Title: Effect of 5 nM plitidepsin on the proteome of SARS-CoV-2-infected Vero E6 monkey kidney cells

African green monkey Vero E6 kidney cells were infected with SARS-CoV-2 and treated for 48 h with 5 nM plitidepsin or left untreated. Plitidepsin binds the host translation elongation factor eEF1A and restrains protein synthesis, which limits viral protein production.

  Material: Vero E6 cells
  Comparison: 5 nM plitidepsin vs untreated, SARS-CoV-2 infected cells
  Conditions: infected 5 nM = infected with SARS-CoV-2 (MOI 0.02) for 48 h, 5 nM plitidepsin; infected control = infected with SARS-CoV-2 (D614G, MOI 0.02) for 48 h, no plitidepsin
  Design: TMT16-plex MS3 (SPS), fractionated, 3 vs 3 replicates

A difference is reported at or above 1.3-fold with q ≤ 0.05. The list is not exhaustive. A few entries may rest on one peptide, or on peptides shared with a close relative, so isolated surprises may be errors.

Of 6515 proteins compared, 29 were higher and 75 lower in “infected 5 nM” than in “infected control”.

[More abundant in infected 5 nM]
  SQSTM1 Sequestosome-1 [Q5RBA5] — 2.7×, 3/3 agree
  IREB2 Iron-responsive element-binding protein 2 [P48200] — 2.1×, 3/3 agree
  EOMES Eomesodermin homolog [O95936] — 2×, 3/3 agree
  CBLB E3 ubiquitin-protein ligase CBL-B [Q13191] — 2×, 3/3 agree
  CDKN1B Cyclin-dependent kinase inhibitor 1B [P46527] — 2×, 3/3 agree
  UCK2 Uridine-cytidine kinase 2 [Q9BZX2] — 1.7×, 3/3 agree
  JMJD6 Bifunctional arginine demethylase and lysyl-hydroxylase JMJD6 [Q5R6G2] — 1.7×, 3/3 agree
  PPP1R18 Phostensin [Q5TM66] from Macaca mulatta — 1.6×, 3/3 agree
  CDC42EP3 Cdc42 effector protein 3 [Q9UKI2] — 1.6×, 3/3 agree
  RHOB Rho-related GTP-binding protein RhoB [P62745] — 1.5×, 3/3 agree
  GAB1 GRB2-associated-binding protein 1 [Q13480] — 1.5×, 3/3 agree
  ITPRID2 Protein ITPRID2 [P28290] — 1.5×, 3/3 agree
  RP9 Retinitis pigmentosa 9 protein [Q8TA86] — 1.4×, 3/3 agree
  SPRY2 Protein sprouty homolog 2 [Q866R9] from Chlorocebus sabaeus — 1.4×, 3/3 agree
  ZNF384 Zinc finger protein 384 [Q8TF68] — 1.4×, 3/3 agree
  TMCC1 Transmembrane and coiled-coil domains protein 1 [O94876] — 1.4×, 3/3 agree
  ANKRD50 Ankyrin repeat domain-containing protein 50 [Q9ULJ7] — 1.4×, 3/3 agree
  FNBP4 Formin-binding protein 4 [Q8N3X1] — 1.4×, 3/3 agree
  SURF2 Surfeit locus protein 2 [Q15527] — 1.4×, 3/3 agree
  PARP12 Protein mono-ADP-ribosyltransferase PARP12 [Q9H0J9] — 1.4×, 3/3 agree
  UHRF2 E3 ubiquitin-protein ligase UHRF2 [Q96PU4] — 1.4×, 3/3 agree
  EIF4B Eukaryotic translation initiation factor 4B [P23588] — 1.4×, 3/3 agree
  BAG3 BAG family molecular chaperone regulator 3 [O95817] — 1.3×, 3/3 agree
  TXLNG Gamma-taxilin [Q9NUQ3] — 1.3×, 3/3 agree
  OTUB2 Ubiquitin thioesterase OTUB2 [Q96DC9] — 1.3×, 3/3 agree
  GZF1 GDNF-inducible zinc finger protein 1 [Q9H116] — 1.3×, 3/3 agree
  PUM2 Pumilio homolog 2 [Q8TB72] — 1.3×, 3/3 agree
  STAMBPL1 AMSH-like protease [Q96FJ0] — 1.3×, 3/3 agree
  PICALM Phosphatidylinositol-binding clathrin assembly protein [Q13492] — 1.3×, 3/3 agree

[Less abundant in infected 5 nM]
  MARCKS Myristoylated alanine-rich C-kinase substrate [P29966] — 3.3×, 3/3 agree
  CLTRN Collectrin [Q9HBJ8] — 2.5×, 3/3 agree
  SLCO4A1 Solute carrier organic anion transporter family member 4A1 [Q96BD0] — 2.3×, 3/3 agree
  GPT2 Alanine aminotransferase 2 [Q8TD30] — 2.3×, 3/3 agree
  FN1 Fibronectin [P02751] — 2.3×, 3/3 agree
  SUSD5 Sushi domain-containing protein 5 [O60279] — 2.2×, 3/3 agree
  FOLR1 Folate receptor alpha [P15328] — 2.2×, 3/3 agree
  FSTL1 Follistatin-related protein 1 [Q5R9Y1] — 2.2×, 3/3 agree
  SPOCK3 Testican-3 [Q5RD69] from Pongo abelii — 2×, 3/3 agree
  HTRA1 Serine protease HTRA1 [Q92743] — 2×, 3/3 agree
  HSPG2 Basement membrane-specific heparan sulfate proteoglycan core protein [P98160] — 2×, 3/3 agree
  GRN Progranulin [P28799] — 2×, 3/3 agree
  CD109 CD109 antigen [Q6YHK3] — 1.9×, 3/3 agree
  IGFBP3 Insulin-like growth factor-binding protein 3 [P17936] — 1.9×, 3/3 agree
  CRIM1 Cysteine-rich motor neuron 1 protein [Q9NZV1] — 1.7×, 3/3 agree
  NPC2 NPC intracellular cholesterol transporter 2 [P61917] — 1.7×, 3/3 agree
  CCN1 CCN family member 1 [A5A6L1] — 1.7×, 3/3 agree
  ENG Endoglin [P17813] — 1.7×, 3/3 agree
  BCAM Basal cell adhesion molecule [P50895] — 1.7×, 3/3 agree
  ADAMTSL4 ADAMTS-like protein 4 [Q6UY14] — 1.7×, 3/3 agree
  CIT Citron Rho-interacting kinase [O14578] — 1.7×, 3/3 agree
  TINAGL1 Tubulointerstitial nephritis antigen-like [Q9GZM7] — 1.7×, 3/3 agree
  PDCD4 Programmed cell death protein 4 [Q5R8S3] from Pongo abelii — 1.7×, 3/3 agree
  BSG Basigin [P35613] — 1.7×, 3/3 agree
  ALPK2 Alpha-protein kinase 2 [Q86TB3] — 1.7×, 3/3 agree
  COL4A2 Collagen alpha-2(IV) chain [P08572] — 1.7×, 3/3 agree
  PLXDC2 Plexin domain-containing protein 2 [Q6UX71] — 1.7×, 3/3 agree
  APLP2 Amyloid beta precursor like protein 2 [Q06481] — 1.6×, 3/3 agree
  CLIP4 CAP-Gly domain-containing linker protein 4 [Q8N3C7] — 1.6×, 3/3 agree
  SORT1 Sortilin [Q99523] — 1.6×, 3/3 agree
  COL4A1 Collagen alpha-1(IV) chain [P02462] — 1.6×, 3/3 agree
  DSP Desmoplakin [P15924] — 1.6×, 3/3 agree
  OAT Ornithine aminotransferase, mitochondrial [P04181] — 1.6×, 3/3 agree
  COL7A1 Collagen alpha-1(VII) chain [Q02388] — 1.5×, 3/3 agree
  HMGA2 High mobility group protein HMGI-C [P52926] — 1.5×, 3/3 agree
  SLC1A4 Neutral amino acid transporter A [P43007] — 1.5×, 3/3 agree
  WWC1 Protein KIBRA [Q8IX03] — 1.5×, 3/3 agree
  CDH17 Cadherin-17 [Q12864] — 1.5×, 3/3 agree
  PAX8 Paired box protein Pax-8 [Q06710] — 1.5×, 3/3 agree
  M6PR Cation-dependent mannose-6-phosphate receptor [P20645] — 1.5×, 3/3 agree
  AGRN Agrin [O00468] — 1.5×, 3/3 agree
  LAMA4 Laminin subunit alpha-4 [Q16363] — 1.5×, 3/3 agree
  NDC80 Kinetochore protein NDC80 homolog [Q4R630] from Macaca fascicularis — 1.5×, 3/3 agree
  UBE2C Ubiquitin-conjugating enzyme E2 C [Q4R9D1] from Macaca fascicularis — 1.5×, 3/3 agree
  TK1 Thymidine kinase, cytosolic [P04183] — 1.5×, 3/3 agree
  NCF2 Neutrophil cytosol factor 2 [P19878] — 1.5×, 3/3 agree
  SLC39A10 Zinc transporter ZIP10 [Q9ULF5] — 1.5×, 3/3 agree
  H6PD GDH/6PGL endoplasmic bifunctional protein [O95479] — 1.5×, 3/3 agree
  VCAN Versican core protein [P13611] — 1.5×, 3/3 agree
  CDH6 Cadherin-6 [P55285] — 1.5×, 3/3 agree
  COL18A1 Collagen alpha-1(XVIII) chain [P39060] — 1.4×, 3/3 agree
  APP Amyloid-beta precursor protein [P53601] — 1.4×, 3/3 agree
  LAMC1 Laminin subunit gamma-1 [P11047] — 1.4×, 3/3 agree
  CD9 CD9 antigen [P30409] from Chlorocebus sabaeus — 1.4×, 3/3 agree
  HLTF Helicase-like transcription factor [Q14527] — 1.4×, 3/3 agree
  GGCX Vitamin K-dependent gamma-carboxylase [Q5RF50] — 1.4×, 3/3 agree
  GPC4 Glypican-4 [O75487] — 1.4×, 3/3 agree
  MPZL1 Myelin protein zero-like protein 1 [O95297] — 1.4×, 3/3 agree
  IQGAP3 Ras GTPase-activating-like protein IQGAP3 [Q86VI3] — 1.4×, 3/3 agree
  TENM3 Teneurin-3 [Q9P273] — 1.4×, 3/3 agree
  OS9 Protein OS-9 [Q13438] — 1.4×, 3/3 agree
  BMPR2 Bone morphogenetic protein receptor type-2 [Q13873] — 1.4×, 3/3 agree
  UHRF1 E3 ubiquitin-protein ligase UHRF1 [Q96T88] — 1.4×, 3/3 agree
  F11R Junctional adhesion molecule A [Q9Y624] — 1.4×, 3/3 agree
  MAGED2 Melanoma-associated antigen D2 [Q5RFC2] — 1.4×, 3/3 agree
  SEMA7A Semaphorin-7A [O75326] — 1.4×, 3/3 agree
  LAMA5 Laminin subunit alpha-5 [O15230] — 1.4×, 3/3 agree
  GOLM1 Golgi membrane protein 1 [Q8NBJ4] — 1.4×, 3/3 agree
  B4GALNT2 Beta-1,4 N-acetylgalactosaminyltransferase 2 [Q8NHY0] — 1.4×, 3/3 agree
  CPD Carboxypeptidase D [O75976] — 1.3×, 3/3 agree
  ITGB2 Integrin beta-2 [P05107] — 1.3×, 3/3 agree
  SPAG7 Sperm-associated antigen 7 [O75391] — 1.3×, 3/3 agree
  PTPRF Receptor-type tyrosine-protein phosphatase F [P10586] — 1.3×, 3/3 agree
  HELLS Lymphoid-specific helicase [Q9NRZ9] — 1.3×, 3/3 agree
  PLA2R1 Secretory phospholipase A2 receptor [Q5R880] from Pongo abelii — 1.3×, 3/3 agree

Raised proteins include SQSTM1 and BAG3, both tied to selective autophagy and protein quality control, plus the cell-cycle inhibitor CDKN1B. Many lowered proteins are secreted or extracellular matrix components (fibronectin, HSPG2, FSTL1, HTRA1, IGFBP3, collagen IV), consistent with reduced output of the secretory pathway. In uninfected cells the same dose produces little of this pattern, whereas 50 nM produces it with or without virus.